Title: Agpat2 – 1-acyl-sn-glycerol-3-phosphate acyltransferase in Rattus norvegicus [D4AC45]

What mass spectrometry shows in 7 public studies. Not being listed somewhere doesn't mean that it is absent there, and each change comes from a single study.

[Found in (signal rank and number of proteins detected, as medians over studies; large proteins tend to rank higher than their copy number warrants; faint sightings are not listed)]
* liver  rank 2500 of 4100 (3 studies, 2300 to 2600)
* heart  rank 3700 of 5700 (2 studies, 3200 to 4200)

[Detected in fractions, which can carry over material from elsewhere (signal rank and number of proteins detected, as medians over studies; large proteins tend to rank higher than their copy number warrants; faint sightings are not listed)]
* liver, microsomes  rank 1100 of 5400 (1 study)

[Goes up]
* angiotumoroid (tumor cells plus microvascular fragments) vs microvascular fragment spheroid [angiotumoroids of primary rat breast tumor cells co-cultured with adipose-derived microvascular fragments in low-attachment culture vs spheroids of rat adipose-derived microvascular fragments grown in low-attachment culture]: 2-fold (n=4)